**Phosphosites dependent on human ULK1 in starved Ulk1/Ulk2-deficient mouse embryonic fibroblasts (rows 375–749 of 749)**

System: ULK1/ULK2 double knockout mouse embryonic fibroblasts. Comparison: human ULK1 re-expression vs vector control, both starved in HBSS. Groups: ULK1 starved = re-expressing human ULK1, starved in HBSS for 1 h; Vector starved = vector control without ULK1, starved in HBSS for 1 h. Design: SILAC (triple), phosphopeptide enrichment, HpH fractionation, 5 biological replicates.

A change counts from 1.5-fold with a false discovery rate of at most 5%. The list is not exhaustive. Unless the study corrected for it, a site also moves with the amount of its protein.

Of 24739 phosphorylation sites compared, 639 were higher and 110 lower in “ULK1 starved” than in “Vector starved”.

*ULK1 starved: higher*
Sptan1 S1364 [P16546]: 6.8x; Golga3 S48 [P55937]: 6.7x; Keap1 S35 [Q9Z2X8]: 6.7x; Lmna T548 [P48678]: 6.7x; Osbp S236 [Q3B7Z2]: 6.7x; Emc7 S196 [Q9EP72]: 6.7x; Trps1 S489 [Q925H1]: 6.7x; Vapa S164 [Q9WV55]: 6.7x; Ahnak S3951 [E9Q616]: 6.7x.
Tmem237 T118 [Q3V0J1]: 6.7x; Chchd6 S119 [Q91VN4]: 6.6x; Copb1 S644 [Q9JIF7]: 6.6x; Pik3r4 S865 [Q8VD65]: 6.6x; Zfyve1 S129 [Q810J8]: 6.6x; Ahnak S5416 [E9Q616]: 6.6x; Copa S824 [Q8CIE6]: 6.6x; Arfip1 S36 [G5E8V9]: 6.5x; Tmpo S59 [Q61033]: 6.5x.
Tpp2 S183 [Q64514]: 6.4x; Bri3bp S250 [Q8BXV2]: 6.4x; Cdk5rap2 S483 [Q8K389]: 6.3x; Ubr4 S3336 [A2AN08]: 6.3x; Itfg2 S104 [Q91WI7]: 6.3x; Rer1 S95 [Q9CQU3]: 6.3x; Tpm1 S252 [P58771]: 6.2x; Epb41 S58 [P48193]: 6.2x; Mospd2 S458 [Q9CWP6]: 6.2x.
Ywhag S71 [P61982]: 6.2x; Pip4p2 S134 [Q9CZX7]: 6.2x; Ankle2 S759 [Q6P1H6]: 6.2x; Emd S88 [O08579]: 6.2x; Prkab2 S38 [Q6PAM0]: 6.2x; Mmgt2 S115 [Q8R3L0]: 6.1x; Atp13a1 S902 [Q9EPE9]: 6.1x; Faf2 S142 [Q3TDN2]: 6.1x; Ahnak S4318 [E9Q616]: 6.1x.
Pdpk1 S31 [Q9Z2A0]: 6.1x; Hdlbp S1247 [Q8VDJ3]: 6.1x; Huwe1 S3754 [Q7TMY8]: 6x; Slc12a2 S933 [P55012]: 6x; Akap1 S138 [O08715]: 6x; Unc50 S10 [Q9CQ61]: 6x; Hdac6 S924 [Q9Z2V5]: 5.9x; Actg1 S52 [P63260]: 5.9x; Golgb1 S1794 [E9PVZ8]: 5.9x.
Eea1 S49 [Q8BL66]: 5.9x; Pask S612 [Q8CEE6]: 5.9x; Ahctf1 S1305 [Q8CJF7]: 5.8x; Pla2g4a S728 [P47713]: 5.8x; Map2 S583 [P20357]: 5.8x; Ctnna1 S690 [P26231]: 5.8x; Akap12 S1400 [Q9WTQ5]: 5.7x; Tmem106b S34 [Q80X71]: 5.7x; Sytl2 S535 [Q99N50]: 5.7x.
Hsp90ab1 S58 [P11499]: 5.7x; Aftph S284 [Q80WT5]: 5.7x; Srpra S184 [Q9DBG7]: 5.7x; Cope S10 [O89079]: 5.7x; Arfgap1 S379 [Q9EPJ9]: 5.7x; Pdlim1 S185 [O70400]: 5.6x; Pea15 S90 [Q62048]: 5.6x; Calcoco1 S208 [Q8CGU1]: 5.6x; Lsg1 S554 [Q3UM18]: 5.6x.
Add3 S618 [Q9QYB5]: 5.6x; Tmx3 S435 [Q8BXZ1]: 5.6x; Ahnak S4690 [E9Q616]: 5.6x; Riok1 S4 [Q922Q2]: 5.6x; Cast S518 [P51125]: 5.6x; Tmcc1 S388 [Q69ZZ6]: 5.6x; Daglb S575 [Q91WC9]: 5.5x; Tpr S1045 [F6ZDS4]: 5.5x; Nup107 S653 [Q8BH74]: 5.5x.
Tmem9b S138 [Q9JJR8]: 5.5x; Cnnm4 S659 [Q69ZF7]: 5.5x; Hspa9 S235 [P38647]: 5.5x; Eif3b S265 [Q8JZQ9]: 5.5x; Rabep1 S393 [O35551]: 5.4x; Tmem9b S143 [Q9JJR8]: 5.4x; Rabl6 S414 [Q5U3K5]: 5.4x; Ywhae S233 [P62259]: 5.4x; Rtn4 S792 [Q99P72]: 5.4x.
Dpy30 S26 [Q99LT0]: 5.3x; Ahctf1 S1262 [Q8CJF7]: 5.3x; Dhcr7 S377 [O88455]: 5.3x; Pfkp S772 [Q9WUA3]: 5.3x; Map4k3 S398 [Q99JP0]: 5.2x; Sec22b S175 [O08547]: 5.2x; Cdv3 S131 [Q4VAA2]: 5.2x; Scap S1051 [Q6GQT6]: 5.2x; Rb1cc1 S623 [Q9ESK9]: 5.2x.
Rb1cc1 S261 [Q9ESK9]: 5.1x; Stx12 S2 [Q9ER00]: 5.1x; Basp1 S131 [Q91XV3]: 5.1x; Exoc1 S548 [Q8R3S6]: 5.1x; Dnajc5 S12 [P60904]: 5.1x; Unc50 S9 [Q9CQ61]: 5.1x; Stxbp3 S588 [Q60770]: 5.1x; Actg1 S239 [P63260]: 5.1x; Gcn1 S937 [E9PVA8]: 5x.
Copa S814 [Q8CIE6]: 5x; Cavin1 S177 [O54724]: 5x; Hdlbp S667 [Q8VDJ3]: 5x; Ywhaz S28 [P63101]: 5x; Abcc5 S553 [Q9R1X5]: 5x; Copb1 S371 [Q9JIF7]: 4.9x; Rb1cc1 S1087 [Q9ESK9]: 4.9x; Gosr1 S61 [O88630]: 4.8x; Ppp6r2 S289 [Q8R3Q2]: 4.8x.
Dtnb S364 [O70585]: 4.8x; Bcl2l13 S302 [P59017]: 4.8x; Trip11 S1333 [E9Q512]: 4.8x; Fam114a1 S132 [Q9D281]: 4.7x; Rab11b T3 [P46638]: 4.7x; Hnrnpm S467 [Q9D0E1]: 4.7x; Slc1a5 S544 [P51912]: 4.7x; Mmgt1 S120 [Q8K273]: 4.7x; Maco1 S305 [Q7TQE6]: 4.7x.
Bltp1 S2726 [A2AAE1]: 4.7x; Bbc3 S10 [Q99ML1]: 4.7x; Epb41l1 S430 [Q9Z2H5]: 4.7x; Atg9a S14 [Q68FE2]: 4.6x; Flnb S658 [Q80X90]: 4.6x; Ppfibp1 S403 [Q8C8U0]: 4.6x; Sde2 S355 [Q8K1J5]: 4.5x; Huwe1 S2370 [Q7TMY8]: 4.5x; Nes S919 [Q6P5H2]: 4.5x.
Plekho2 S261 [Q8K124]: 4.5x; Wdr83os T3 [Q6ZWX0]: 4.5x; Snu13 S122 [Q9D0T1]: 4.5x; Basp1 S128 [Q91XV3]: 4.5x; Ptpn12 S407 [P35831]: 4.5x; Itpr3 S1813 [P70227]: 4.4x; Slc38a4 S40 [Q8R1S9]: 4.4x; Hsp90ab1 S391 [P11499]: 4.4x; Cfap36 S201 [Q8C6E0]: 4.4x.
Ptpn1 S384 [P35821]: 4.4x; Arhgap1 S35 [Q5FWK3]: 4.4x; Fmn1 S837 [Q05860]: 4.4x; Epb41 S668 [P48193]: 4.3x; Mtdh S475 [Q80WJ7]: 4.3x; Cyb5r3 S230 [Q9DCN2]: 4.3x; Afdn S1770 [Q9QZQ1]: 4.3x; Hspa8 S362 [P63017]: 4.3x; Vmp1 S23 [Q99KU0]: 4.3x.
Myo9b S1302 [Q9QY06]: 4.3x; Tacc1 S119 [Q6Y685]: 4.3x; Picalm S443 [Q7M6Y3]: 4.3x; Nup155 S1006 [Q99P88]: 4.3x; Rmdn3 S83 [Q3UJU9]: 4.2x; Dbn1 S272 [Q9QXS6]: 4.2x; R3hdm4 S7 [Q4VBF2]: 4.2x; Ethe1 S218 [Q9DCM0]: 4.2x; Golga3 S274 [P55937]: 4.2x.
Lamtor1 S42 [Q9CQ22]: 4.2x; Tmem63b S115 [Q3TWI9]: 4.2x; Nup107 S660 [Q8BH74]: 4.2x; Tom1l2 S500 [Q5SRX1]: 4.1x; Gng12 S26 [Q9DAS9]: 4.1x; Nfxl1 S715 [E9Q8I7]: 4.1x; Slc7a1 S457 [Q09143]: 4.1x; Wdr24 S470 [Q8CFJ9]: 4.1x; Ift57 S188 [Q8BXG3]: 4.1x.
Sash1 S380 [P59808]: 4.1x; Rab8b S183 [P61028]: 4.1x; Ptprf S1296 [A2A8L5]: 4.1x; Tmem19 S293 [Q91W52]: 4.1x; Vcl S726 [Q64727]: 4x; Ociad1 S143 [Q9CRD0]: 4x; Rps6 S240 [P62754]: 4x; Ahnak S3998 [E9Q616]: 4x; Slc38a4 S49 [Q8R1S9]: 4x.
Rps6 T241 [P62754]: 4x; Vamp3 S48 [P63024]: 4x; Tbc1d15 S8 [Q9CXF4]: 4x; Nup133 S546 [Q8R0G9]: 4x; Nsf S343 [P46460]: 4x; Stt3b S29 [Q3TDQ1]: 4x; Chordc1 S137 [Q9D1P4]: 3.9x; Spag9 S347 [Q58A65]: 3.9x; Golgb1 S181 [E9PVZ8]: 3.9x.
Cfl1 S156 [P18760]: 3.9x; Src S69 [P05480]: 3.9x; Lnpk S418 [Q7TQ95]: 3.9x; Mcm2 S170 [P97310]: 3.9x; Erbin S440 [Q80TH2]: 3.9x; Pstk S195 [Q8BP74]: 3.9x; Lars1 S722 [Q8BMJ2]: 3.8x; Fbxo30 S214 [Q8BJL1]: 3.8x; Stx7 S205 [O70439]: 3.8x.
Itgb1 S785 [P09055]: 3.8x; Rnf2 S143 [Q9CQJ4]: 3.8x; Tgs1 S336 [Q923W1]: 3.8x; Hsp90ab1 S307 [P11499]: 3.8x; Dock1 S1635 [Q8BUR4]: 3.8x; Mtdh S491 [Q80WJ7]: 3.7x; Ogfr S618 [Q99PG2]: 3.7x; Vim S55 [P20152]: 3.7x; Dlg1 S568 [Q811D0]: 3.7x.
Ahr S516 [P30561]: 3.7x; Xkr5 S597 [Q5GH66]: 3.7x; Pex19 S146 [Q8VCI5]: 3.7x; Hspa4 S554 [Q61316]: 3.7x; Eya4 S29 [Q9Z191]: 3.6x; Slc7a6os S165 [Q7TPE5]: 3.6x; Bltp1 S4539 [A2AAE1]: 3.6x; Cast S655 [P51125]: 3.6x; Neurl4 S904 [Q5NCX5]: 3.6x.
Macf1 S200 [Q69ZZ9]: 3.6x; Basp1 S160 [Q91XV3]: 3.6x; Cyb5b S73 [Q9CQX2]: 3.5x; Fzd6 S526 [Q61089]: 3.5x; Gopc S402 [Q8BH60]: 3.5x; R3hdm1 S111 [E9Q9Q2]: 3.5x; Msn S407 [P26041]: 3.5x; Mtfr1l S220 [Q9CWE0]: 3.5x; Nup98 S704 [Q6PFD9]: 3.4x.
Scyl1 S300 [Q9EQC5]: 3.4x; Mtdh S110 [Q80WJ7]: 3.4x; Bdkrb2 S376 [P32299]: 3.3x; Hsp90aa1 S316 [P07901]: 3.3x; Xkr5 S559 [Q5GH66]: 3.3x; Scfd1 S434 [Q8BRF7]: 3.3x; Fkbp3 S36 [Q62446]: 3.3x; Arhgap1 S27 [Q5FWK3]: 3.3x; Sqstm1 S277 [Q64337]: 3.3x.
Sec61a1 S408 [P61620]: 3.3x; Rab6a S184 [P35279]: 3.3x; Zw10 S14 [O54692]: 3.2x; Cct3 S244 [P80318]: 3.2x; Ahnak S1421 [E9Q616]: 3.2x; Eps15l1 S706 [Q60902]: 3.2x; Cyb5b S19 [Q9CQX2]: 3.2x; Map4 S381 [P27546]: 3.2x; Nes S1229 [Q6P5H2]: 3.2x.
Slc12a2 S965 [P55012]: 3.1x; Rad18 S166 [Q9QXK2]: 3.1x; Ahnak S5303 [E9Q616]: 3.1x; Eps15l1 S375 [Q60902]: 3.1x; Akap12 S489 [Q9WTQ5]: 3.1x; Dnttip2 S300 [Q8R2M2]: 3.1x; Pakap S682 [O54931]: 3.1x; Rer1 S6 [Q9CQU3]: 3.1x; Rab3gap1 S536 [Q80UJ7]: 3.1x.
Lmna S143 [P48678]: 3.1x; Lbr S192 [Q3U9G9]: 3.1x; Nomo1 S1197 [Q6GQT9]: 3.1x; Bnip3l S167 [Q9Z2F7]: 3.1x; Msn S491 [P26041]: 3x; Efnb1 S282 [P52795]: 3x; Rps6 S244 [P62754]: 3x; Bsdc1 S310 [Q80Y55]: 3x; Vim S83 [P20152]: 3x.
Ahnak S2656 [E9Q616]: 3x; Strn S191 [O55106]: 3x; Nbr1 S842 [P97432]: 3x; Flna S968 [Q8BTM8]: 2.9x; Sptan1 S1550 [P16546]: 2.9x; Cox4i1 S58 [P19783]: 2.9x; Pom121 S83 [Q8K3Z9]: 2.9x; Vamp3 S67 [P63024]: 2.9x; Vim S459 [P20152]: 2.9x.
Atad1 S317 [Q9D5T0]: 2.9x; Lmna S66 [P48678]: 2.9x; Kctd3 S680 [Q8BFX3]: 2.9x; Gbf1 T320 [Q6DFZ1]: 2.9x; Rai14 S438 [Q9EP71]: 2.9x; Vcl S579 [Q64727]: 2.8x; Fkbp8 S3 [O35465]: 2.8x; Ahnak S780 [E9Q616]: 2.8x; Trpm7 S824 [Q923J1]: 2.8x.
Lactb2 S235 [Q99KR3]: 2.8x; Vapa S3 [Q9WV55]: 2.7x; Epb41l3 S451 [Q9WV92]: 2.7x; Ano1 S106 [Q8BHY3]: 2.7x; Prrc2c S853 [Q3TLH4]: 2.7x; Fermt2 S666 [Q8CIB5]: 2.7x; Vps13c S736 [Q8BX70]: 2.7x; Nisch S7 [Q80TM9]: 2.7x; Tuba4a S340 [P68368]: 2.7x.
Ahnak S5173 [E9Q616]: 2.6x; Ahnak S792 [E9Q616]: 2.6x; Ahnak S4300 [E9Q616]: 2.6x; Iqsec2 S464 [Q5DU25]: 2.6x; Bcl2l13 S343 [P59017]: 2.6x; Ankrd34a S391 [B2RW11]: 2.6x; Atg14 S9 [Q8CDJ3]: 2.6x; Nomo1 S1196 [Q6GQT9]: 2.6x; Strn4 S206 [P58404]: 2.6x.
Ahnak S1339 [E9Q616]: 2.6x; Prr5 S11 [Q812A5]: 2.6x; Q9CYI0 S8 (Protein Njmu-R1): 2.6x; Osbpl8 S305 [B9EJ86]: 2.5x; Bnip3l S136 [Q9Z2F7]: 2.5x; Myof S1793 [Q69ZN7]: 2.5x; Ahnak S4079 [E9Q616]: 2.5x; Scarf2 S606 [P59222]: 2.5x; Plec S1562 [Q9QXS1]: 2.5x.
Senp1 S117 [P59110]: 2.5x; Snd1 S909 [Q78PY7]: 2.4x; Mtmr3 S8 [Q8K296]: 2.4x; Snd1 S836 [Q78PY7]: 2.4x; Phldb2 S347 [Q8K1N2]: 2.4x; Rab11fip5 S396 [Q8R361]: 2.4x; Ahnak S5049 [E9Q616]: 2.4x; Ahnak S5378 [E9Q616]: 2.4x; Pex5 S167 [O09012]: 2.4x.
Cast S165 [P51125]: 2.4x; Mtdh S526 [Q80WJ7]: 2.4x; Ankrd34a S472 [B2RW11]: 2.4x; Gfpt2 S244 [Q9Z2Z9]: 2.3x; Sun1 S305 [Q9D666]: 2.3x; Lmna S629 [P48678]: 2.3x; Ctnnd1 S920 [P30999]: 2.3x; Prune2 S2306 [Q52KR3]: 2.3x; Ahnak S1036 [E9Q616]: 2.3x.
Prr5 S283 [Q812A5]: 2.3x; Kif5c S934 [P28738]: 2.3x; Rab14 S180 [Q91V41]: 2.3x; Snx19 S412 [Q6P4T1]: 2.3x; Akap1 S286 [O08715]: 2.3x; Epb41l3 S799 [Q9WV92]: 2.3x; Snx5 S193 [Q9D8U8]: 2.3x; Irs2 Y671 [P81122]: 2.3x; Ankrd34a S460 [B2RW11]: 2.3x.
Eif5 S227 [P59325]: 2.2x; Ptbp2 S308 [Q91Z31]: 2.2x; Nup133 S492 [Q8R0G9]: 2.2x; Flna S977 [Q8BTM8]: 2.2x; Snx18 S20 [Q91ZR2]: 2.2x; Vim S420 [P20152]: 2.2x; Unc5b S462 [Q8K1S3]: 2.2x; Chd7 S2945 [A2AJK6]: 2.2x; Rab1b S179 [Q9D1G1]: 2.2x.
Ptk2b S375 [Q9QVP9]: 2.2x; Nup153 S204 [E9Q3G8]: 2.2x; Psen1 S367 [P49769]: 2.2x; Pak1 S115 [O88643]: 2.1x; Sun1 S109 [Q9D666]: 2.1x; Sod1 S108 [P08228]: 2.1x; Plgrkt S132 [Q9D3P8]: 2.1x; Ahnak S1169 [E9Q616]: 2.1x; Phldb1 S687 [Q6PDH0]: 2.1x.
Cdc42bpg S1481 [Q80UW5]: 2.1x; Bsdc1 S371 [Q80Y55]: 2.1x; Lmo7 S1028 [E9PYF4]: 2x; Ndc1 S407 [Q8VCB1]: 2x; Tcirg1 S693 [Q9JHF5]: 2x; Lmna S637 [P48678]: 2x; Birc6 S593 [O88738]: 2x; Dctn2 S83 [Q99KJ8]: 2x; Nup98 S1059 [Q6PFD9]: 2x.
Herc1 S1342 [E9PZP8]: 2x; Cope S13 [O89079]: 2x; Rragc S15 [Q99K70]: 2x; Srp68 S266 [Q8BMA6]: 2x; Trip10 S507 [Q8CJ53]: 2x; Nup98 S709 [Q6PFD9]: 2x; Pkp1 S4 [P97350]: 1.9x; Pdlim1 S166 [O70400]: 1.9x; Mprip S492 [P97434]: 1.9x.
Srp68 S625 [Q8BMA6]: 1.9x; Shtn1 S506 [Q8K2Q9]: 1.9x; Stx17 S288 [Q9D0I4]: 1.9x; Tmem11 S16 [Q8BK08]: 1.9x; Pom121 S355 [Q8K3Z9]: 1.9x; Mdc1 S595 [Q5PSV9]: 1.8x; Trp53i11 S14 [Q4QQM4]: 1.8x; Vcp S746 [Q01853]: 1.8x; Lmna S212 [P48678]: 1.8x.
Ints6 S800 [Q6PCM2]: 1.8x; Rab23 S208 [P35288]: 1.8x; Myo9b T1317 [Q9QY06]: 1.8x; Traf2 S11 [P39429]: 1.8x; Sox4 S244 [Q06831]: 1.7x; Rad50 S237 [P70388]: 1.7x.